T05H10.4 – Uncharacterized protein T05H10.4 in Caenorhabditis elegans [Q09348]

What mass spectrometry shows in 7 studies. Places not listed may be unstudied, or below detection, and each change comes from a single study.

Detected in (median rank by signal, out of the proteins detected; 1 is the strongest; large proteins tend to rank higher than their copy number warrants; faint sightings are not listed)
whole organism: #1800 of 4200 (2 studies, 1000 to 2500)
whole body: #2500 of 5700 (2 studies, 1400 to 3500)

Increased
day 5 vs day 1 of adulthood, wild type, in whole adult C. elegans worms: 3.3× (n=4)
cisplatin (300 ug/ml, 6 h) vs untreated, in 1-day-old adult Caenorhabditis elegans wild-type worms: 1.6× (n=4)
cisplatin (300 ug/ml, 6 h) vs untreated, in sek-1 mutants, in 1-day-old adult Caenorhabditis elegans sek-1 mutant worms: 2.6× (n=4)

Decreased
tif-1A RNAi vs control RNAi at adult day 12, in whole adult Caenorhabditis elegans worms fed E. coli HT115: 2.2× (n=5)